# MSMEG_5164, Zinc-type alcohol dehydrogenase-like protein in Mycolicibacterium smegmatis

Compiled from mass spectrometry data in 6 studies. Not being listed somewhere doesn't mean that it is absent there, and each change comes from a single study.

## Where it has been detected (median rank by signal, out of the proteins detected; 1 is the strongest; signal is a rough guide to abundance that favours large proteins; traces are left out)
• cultured cells	no. 1000 of 3200 (6 studies, 160 to 1500)

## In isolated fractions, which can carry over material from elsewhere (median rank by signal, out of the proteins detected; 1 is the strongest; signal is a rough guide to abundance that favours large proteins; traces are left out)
• cultured cells, ribosomes	no. 700 of 3100 (1 study)

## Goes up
• zinc-limited vs zinc-replete medium — Mycolicibacterium smegmatis mc2155 wild-type cultures — quantified only in WT zinc-limited (n=3)